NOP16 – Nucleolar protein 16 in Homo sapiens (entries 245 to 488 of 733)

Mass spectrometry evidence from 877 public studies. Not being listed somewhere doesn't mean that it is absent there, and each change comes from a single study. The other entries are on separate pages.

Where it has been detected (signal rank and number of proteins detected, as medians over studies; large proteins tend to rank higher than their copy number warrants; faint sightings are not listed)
  H4 cells — rank 2100 of 5100 (1 study)
  KMS-34 cells — rank 2000 of 4700 (1 study)
  OMM2.5 cells — rank 1700 of 3400 (1 study)
  PL-21 cells — rank 2200 of 5700 (1 study)
  THP-1 cells — rank 2200 of 5500 (14 studies, middle half 1600 to 2500)
  Huh7 cells (Homo sapiens with MERS coronavirus) — rank 2400 of 6900 (1 study)
  cultured breast cell line — rank 2400 of 6900 (1 study)
  MRC-5 cells — rank 2000 of 4700 (2 studies, 940 to 3100)
  SW1990 cells — rank 2400 of 7000 (1 study)
  neutrophils — rank 1500 of 2500 (1 study)
  A549 cells (Homo sapiens with Influenza B virus) — rank 2100 of 5300 (1 study)
  blastocyst — rank 2200 of 5800 (1 study)
  Caki-1 cells — rank 1700 of 3400 (1 study)
  OKF6/TERT1 cells — rank 1900 of 4100 (1 study)
  glioblastoma primary cells — rank 1700 of 3200 (1 study)
  MM.1S cells — rank 2200 of 5600 (8 studies, middle half 1600 to 2600)
  SW480 and SW620 cells — rank 1800 of 3700 (1 study)
  GAMG cells — rank 2500 of 7000 (2 studies, 2200 to 2700)
  A549-hACE2 cells — rank 2400 of 6700 (1 study)
  skin tumor — rank 2400 of 6500 (1 study)
  OCI-AML3 cells — rank 2000 of 4300 (3 studies, 1100 to 2100)
  blood outgrowth endothelial cells — rank 2700 of 8300 (1 study)
  coronary artery endothelial cells — rank 2100 of 4700 (3 studies, 1600 to 2100)
  MDA-MB-231 cells — rank 2000 of 4600 (30 studies, middle half 1500 to 2300)
  THP-1 macrophages — rank 2100 of 4900 (9 studies, middle half 1700 to 2200)
  LP-1 cells — rank 2700 of 8100 (1 study)
  HSC-6 cells — rank 1700 of 3200 (1 study)
  Ishikawa cells — rank 2500 of 6800 (1 study)
  leukemic stem/progenitor cells — rank 2700 of 7800 (1 study)
  glioblastoma stem cells — rank 1500 of 2500 (1 study)
  WPMY-1 cells — rank 1700 of 3100 (1 study)
  stem cell-derived cerebral organoids — rank 2300 of 5600 (1 study)
  A549 cells (Homo sapiens with Severe acute respiratory syndrome coronavirus 2) — rank 1900 of 4100 (4 studies, 1700 to 2900)
  WM239A cells — rank 2600 of 7200 (1 study)
  N/TERT keratinocytes — rank 2100 of 4700 (1 study)
  fibroblasts (Homo sapiens with Murine respirovirus) — rank 2600 of 7300 (1 study)
  adipose-derived stem cells — rank 1700 of 3100 (1 study)
  SK-HEP-1 cells — rank 1900 of 3600 (1 study)
  LS174T cells — rank 2100 of 4700 (2 studies, 1500 to 2800)
  C1R cells — rank 1500 of 2200 (1 study)
  EGI-1 cells — rank 2400 of 5800 (1 study)
  BJ-5ta cells — rank 2500 of 6400 (1 study)
  glioma stem cells — rank 2900 of 8500 (2 studies, 2100 to 3700)
  cancer-associated fibroblasts — rank 2600 of 6700 (2 studies, 2100 to 3000)
  C-28/I2 cells — rank 1900 of 3800 (1 study)
  Caco-2 cells — rank 2600 of 6800 (3 studies, 1800 to 2700)
  dermal microvascular endothelial cells — rank 2600 of 6700 (2 studies, 2500 to 2700)
  HFFF-TERT fibroblasts (Homo sapiens with Human betaherpesvirus 5) — rank 2600 of 7000 (2 studies, 2400 to 2900)
  LM3 cells — rank 2300 of 5300 (1 study)
  CD34+ bone marrow cells — rank 2000 of 4100 (1 study)
  Panc-1 cells — rank 2600 of 6600 (5 studies, 1300 to 3600)
  AC16 cells — rank 2600 of 6500 (2 studies, 2000 to 3100)
  iPS cells — rank 2100 of 4300 (3 studies, 2000 to 2100)
  Caco-2 cells (Homo sapiens with Severe acute respiratory syndrome coronavirus 2) — rank 2300 of 5100 (4 studies, 1800 to 2800)
  DAOY cells — rank 2500 of 5900 (2 studies, 2300 to 2700)
  cardiac endothelial cells — rank 2900 of 8400 (1 study)
  bone marrow plasma cells — rank 2300 of 4900 (2 studies, 2100 to 2500)
  hTERT RPE-1 cells — rank 2800 of 7800 (2 studies, 2500 to 3200)
  RPMI-8226 cells — rank 2500 of 6200 (2 studies, 1100 to 4000)
  pluripotent stem cells — rank 2400 of 5600 (1 study)
  valve interstitial cells — rank 2800 of 7600 (1 study)
  Caki-2 cells — rank 1900 of 3300 (1 study)
  breast cell lines — rank 1600 of 2300 (1 study)
  AGS cells — rank 2400 of 5300 (3 studies, 2200 to 2700)
  limbal epithelial stem cells — rank 2100 of 4100 (1 study)
  A431/CCKBR cells — rank 1900 of 3500 (1 study)
  iPSC-derived cardiomyocytes — rank 2600 of 6200 (5 studies, 2000 to 3500)
  BT-474 cells — rank 2600 of 6100 (3 studies, 1800 to 2900)
  CHME3 cells — rank 2000 of 3800 (1 study)
  iPSC-derived neurons — rank 2700 of 6900 (5 studies, 2200 to 5200)
  T24 cells — rank 2900 of 7700 (2 studies)
  H4 neuroglioma cells — rank 1900 of 3500 (1 study)
  NALM-6 cells — rank 3000 of 8100 (1 study)
  QBI-293 cells — rank 2800 of 7000 (1 study)
  KBM-7 cells — rank 2900 of 7500 (1 study)
  SUP-T1 cells — rank 1900 of 3100 (1 study)
  PNT1A cells — rank 2400 of 5300 (1 study)
  cervical squamous cell carcinoma cells — rank 2700 of 6300 (1 study)
  NT2-D1 cells — rank 2300 of 4800 (1 study)
  Huh7 cells (Homo sapiens with SARS coronavirus) — rank 2700 of 6500 (1 study)
  patient-derived tumoroids — rank 2700 of 6600 (1 study)
  CD4+ CAR-T cells — rank 2400 of 5100 (1 study)
  THP-1 cells (Homo sapiens with Semliki Forest virus) — rank 2400 of 4900 (1 study)
  Ewing sarcoma xenograft tumors (Homo sapiens with Mus musculus) — rank 2500 of 5600 (1 study)
  iPSC-derived dopaminergic neurons — rank 3200 of 8800 (1 study)
  QH cells — rank 2000 of 3500 (1 study)
  AsPC-1 cells — rank 2500 of 5300 (2 studies, 2400 to 2600)
  SCC-25 cells — rank 2000 of 3300 (1 study)
  MUTZ-3 cells — rank 2200 of 4200 (1 study)
  ECRF24 cells — rank 2000 of 3300 (1 study)
  BT40 cells — rank 2300 of 4600 (1 study)
  HFFF2 cells (Homo sapiens with Human betaherpesvirus 5) — rank 2800 of 6800 (1 study)
  HGEK-16 gingival keratinocytes — rank 1900 of 3100 (1 study)
  NCI-H929 cells — rank 3200 of 8500 (1 study)
  tumor pericytes — rank 2600 of 5600 (1 study)
  MRC-5 cells (Homo sapiens with Simian adenovirus Y25 with Severe acute respiratory syndrome coronavirus 2) — rank 2600 of 5900 (1 study)
  urothelial tumoroids — rank 2100 of 3800 (1 study)
  Patu-T cells — rank 1800 of 2800 (1 study)
  intrahepatic cholangiocarcinoma cell lines — rank 1800 of 2700 (1 study)
  choroid plexus organoids — rank 2800 of 6300 (1 study)
  143B cells — rank 2300 of 4500 (1 study)
  SU.86.86 cells — rank 3100 of 7900 (1 study)
  SK-N-SH cells (Homo sapiens with Japanese encephalitis virus) — rank 2000 of 3200 (1 study)
  HPAC cells — rank 2800 of 6100 (1 study)
  EA.hy926 cells — rank 3100 of 7900 (2 studies, 2900 to 3300)
  iPSC-derived myoblasts — rank 2700 of 5700 (1 study)
  U251 cells — rank 2900 of 6600 (2 studies, 2500 to 3300)
  AML cells — rank 2700 of 5800 (4 studies, 2000 to 4000)
  peripheral blood AML blasts — rank 2600 of 5500 (1 study)
  OPM-2 cells — rank 3200 of 8100 (1 study)
  urothelial tumor cells — rank 2200 of 3700 (1 study)
  metastatic pancreatic ductal adenocarcinoma tumor — rank 3000 of 7000 (1 study)
  trophoblast stem cells — rank 2600 of 5200 (2 studies)
  peripheral blood leukemia cells — rank 2700 of 5600 (3 studies, 2500 to 2900)
  pancreas — rank 2800 of 6200 (3 studies, 1800 to 4200)
  foreskin fibroblasts — rank 3000 of 7200 (1 study)
  iPSC-derived cardiac cells — rank 3000 of 6800 (1 study)
  HFFF-TERT fibroblasts (Homo sapiens with human cytomegalovirus) — rank 2700 of 5800 (1 study)
  HGEK-16 gingival keratinocytes (Homo sapiens with Aggregatibacter actinomycetemcomitans) — rank 2100 of 3300 (1 study)
  HGEK-16 gingival keratinocytes (Homo sapiens with Aggregatibacter aphrophilus with Aggregatibacter actinomycetemcomitans) — rank 2100 of 3300 (1 study)
  SET-2 cells — rank 2800 of 5900 (1 study)
  cultured adipocytes — rank 2800 of 6000 (1 study)
  epidermal keratinocytes — rank 2100 of 3400 (2 studies, 2000 to 2200)
  low-grade serous ovarian carcinoma cell lines — rank 2700 of 5500 (1 study)
  HUVEC — rank 3000 of 6500 (5 studies, 2300 to 3700)
  SK-N-SH cells — rank 2100 of 3300 (1 study)
  keratinocytes — rank 2400 of 4300 (3 studies, 2000 to 3200)
  skin organoid epidermis — rank 3100 of 7100 (1 study)
  SKOV3-IP1 cells — rank 2900 of 6300 (1 study)
  SeAx cells — rank 2200 of 3500 (1 study)
  C3A cells — rank 2200 of 3400 (1 study)
  lentoid bodies — rank 3500 of 8700 (1 study)
  SK-N-SH cells (Homo sapiens with West Nile virus) — rank 2100 of 3200 (1 study)
  NCI-H1650 cells — rank 2200 of 3300 (1 study)
  HepAD38 cells — rank 2500 of 4400 (1 study)
  medulloblastoma tumor — rank 3400 of 8300 (1 study)
  trophectoderm stem cells — rank 2100 of 3000 (1 study)
  dermal fibroblasts — rank 3000 of 6200 (4 studies, 1800 to 3800)
  SK-OV-3 cells — rank 2400 of 3900 (3 studies, 470 to 2900)
  monocyte-derived macrophages — rank 2900 of 5700 (4 studies, 1500 to 3800)
  OVSAHO cells — rank 2700 of 5000 (1 study)
  Expi293F cells — rank 2200 of 3400 (1 study)
  ovarian clear cell carcinoma cells — rank 3000 of 6100 (1 study)
  breast — rank 2900 of 5900 (1 study)
  skeletal muscle fibers — rank 2200 of 3200 (1 study)
  Capan-2 cells — rank 2700 of 4900 (1 study)
  iPSC-derived macrophages — rank 3700 of 9100 (1 study)
  RPTEC/TERT1 cells — rank 2400 of 4000 (1 study)
  P12-ICHIKAWA cells — rank 2200 of 3300 (1 study)
  HGEK-16 gingival keratinocytes (Homo sapiens with Aggregatibacter aphrophilus) — rank 2200 of 3300 (1 study)
  microglia — rank 3300 of 7200 (1 study)
  TT cells — rank 3500 of 8100 (1 study)
  meibomian gland carcinoma cells — rank 2400 of 3800 (1 study)
  osteoblasts — rank 3300 of 7100 (1 study)
  mesangial cells — rank 3200 of 6800 (1 study)
  Panc 10.05 cells — rank 2900 of 5500 (1 study)
  HFFF2 cells — rank 3200 of 6700 (1 study)
  cholangiocytes — rank 3400 of 7500 (1 study)
  MKL-1 cells (Homo sapiens with Merkel cell polyomavirus) — rank 2500 of 3900 (1 study)
  iPSC-derived midbrain progenitor cells — rank 3200 of 6700 (1 study)
  BxPC-3 cells — rank 2300 of 3400 (1 study)
  liver sinusoidal endothelial cells — rank 3300 of 6800 (1 study)
  AC16 cells (Homo sapiens with Severe acute respiratory syndrome coronavirus 2) — rank 2700 of 4400 (1 study)
  UM-UC-3 cells — rank 2900 of 5200 (1 study)
  GSC456 glioblastoma stem cells — rank 3400 of 7000 (1 study)
  kidney organoids — rank 2600 of 4200 (1 study)
  articular chondrocytes — rank 3400 of 7200 (1 study)
  brain microvascular endothelial cells — rank 2800 of 4900 (5 studies, 2300 to 3500)
  HLE-B3 cells — rank 2800 of 4600 (1 study)
  oral squamous cell carcinoma — rank 2800 of 4600 (1 study)
  Ewing sarcoma cells — rank 3500 of 7300 (1 study)
  colorectal tumor — rank 4100 of 10000 (1 study)
  rectal cancer — rank 2600 of 4000 (1 study)
  VCaP cells — rank 3200 of 6300 (2 studies, 2800 to 3700)
  exocrine pancreas — rank 3100 of 5800 (2 studies, 2700 to 3600)
  HSMM-C3 cells — rank 2700 of 4100 (1 study)
  NCI-H292 cells — rank 3200 of 6000 (1 study)
  double-positive cells — rank 3200 of 5800 (1 study)
  OCI-Ly1 cells — rank 3700 of 7900 (1 study)
  umbilical vein endothelial cells — rank 3100 of 5600 (4 studies, 1700 to 3500)
  hepatic stellate cells — rank 3400 of 6400 (1 study)
  LM2 cells — rank 3700 of 7400 (1 study)
  lung adenocarcinoma cells — rank 3600 of 7100 (2 studies, 2700 to 4500)
  MOLT-4 cells — rank 3300 of 6100 (1 study)
  enteroids — rank 3400 of 6300 (1 study)
  A673 cells — rank 3400 of 6300 (1 study)
  neurons — rank 3300 of 5800 (1 study)
  iPSC-derived astrocytes — rank 3600 of 6900 (3 studies, 3500 to 3700)
  colon goblet cells — rank 3600 of 6800 (1 study)
  AML blasts — rank 3300 of 5800 (2 studies, 2600 to 3900)
  iPSC-derived cardioids — rank 3000 of 4600 (1 study)
  lung — rank 4300 of 9800 (2 studies, 3700 to 5000)
  ES-2 cells — rank 3100 of 4800 (1 study)
  HK-2 cells (Homo sapiens with Severe acute respiratory syndrome coronavirus 2) — rank 2900 of 4300 (1 study)
  telencephalic organoids — rank 3400 of 5900 (1 study)
  JJN-3 cells — rank 4100 of 8400 (1 study)
  medulloblastoma — rank 3900 of 7700 (2 studies, 3400 to 4400)
  myotubes — rank 3100 of 4800 (1 study)
  naive T cells — rank 3300 of 5400 (1 study)
  bladder cancer cell lines — rank 3200 of 4900 (1 study)
  HFF-1 cells (Homo sapiens with Human betaherpesvirus 5) — rank 3200 of 5100 (1 study)
  iPSC-derived astrocytes (Homo sapiens with JC polyomavirus) — rank 4000 of 7600 (1 study)
  memory T cells — rank 3400 of 5500 (1 study)
  mesenchymal stem cells — rank 3800 of 6900 (2 studies, 3600 to 4000)
  NIH:OVCAR-3 cells — rank 3200 of 4900 (1 study)
  vertebra — rank 3500 of 5700 (1 study)
  iPSC-derived neural cells — rank 4200 of 8300 (1 study)
  IGROV1 cells — rank 3300 of 5200 (1 study)
  IMR-90 cells — rank 4000 of 7500 (1 study)
  bronchial epithelial cells (Homo sapiens with Severe acute respiratory syndrome coronavirus 2) — rank 3400 of 5400 (1 study)
  bronchial epithelial cells — rank 3400 of 5500 (1 study)
  cerebral organoids — rank 3700 of 6500 (6 studies, 2800 to 4300)
  K029A cells — rank 3800 of 6600 (1 study)
  induced neurons — rank 4100 of 7600 (3 studies, 3100 to 5300)
  colorectal adenoma — rank 3700 of 6300 (2 studies, 3600 to 3800)
  pancreatic neuroendocrine neoplasm — rank 4000 of 7000 (1 study)
  skin — rank 3300 of 4700 (1 study)
  liver spheroids — rank 3700 of 5900 (1 study)
  peripheral blood mononuclear cells — rank 3900 of 6600 (1 study)
  transplanted colon organoids — rank 3900 of 6700 (1 study)
  bronchial epithelial cells (Homo sapiens with Severe acute respiratory syndrome-related coronavirus) — rank 3500 of 5400 (1 study)
  iPSC-derived neuronal cells — rank 4200 of 7600 (1 study)
  OECM-1 cells — rank 4000 of 6700 (1 study)
  retinal pigment epithelium — rank 4100 of 7100 (1 study)
  LGG275 astrocytoma cells — rank 3600 of 5300 (1 study)
  ovarian tumor — rank 4200 of 7300 (3 studies, 3500 to 5600)
  CaOV3 cells — rank 3500 of 5000 (1 study)
  bone marrow mesenchymal stromal cells — rank 3800 of 5800 (1 study)
  gingival fibroblasts (Homo sapiens with Human alphaherpesvirus 1) — rank 3600 of 5200 (1 study)
  CD34+ hematopoietic stem/progenitor cells — rank 4200 of 7000 (1 study)
  hepatocytes — rank 3600 of 5200 (1 study)
  astrocytes (Homo sapiens with Human immunodeficiency virus 1 with Severe acute respiratory syndrome coronavirus 2) — rank 3800 of 5600 (1 study)
  pancreatic tumor — rank 4800 of 8200 (2 studies)
  KCNR cells — rank 5000 of 8700 (1 study)
  head and neck squamous cell carcinoma tumor — rank 5100 of 9200 (1 study)
  NCI-H660 cells — rank 5200 of 9500 (1 study)
  midbrain organoids — rank 4300 of 6300 (1 study)
  synovial membrane — rank 4700 of 7000 (1 study)
  liver — rank 5100 of 7500 (2 studies, 4600 to 5500)
  D283 Med cells — rank 5800 of 9600 (1 study)
  COR-L24 cells — rank 5500 of 8500 (1 study)
  mammary xenograft tumor (Homo sapiens with Mus musculus) — rank 5600 of 8100 (1 study)
  Mast97 cells — rank 6100 of 8700 (1 study)

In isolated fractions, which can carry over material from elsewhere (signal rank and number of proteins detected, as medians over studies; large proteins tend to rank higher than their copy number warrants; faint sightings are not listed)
  HCT116 cells, nucleoli — rank 110 of 970 (1 study)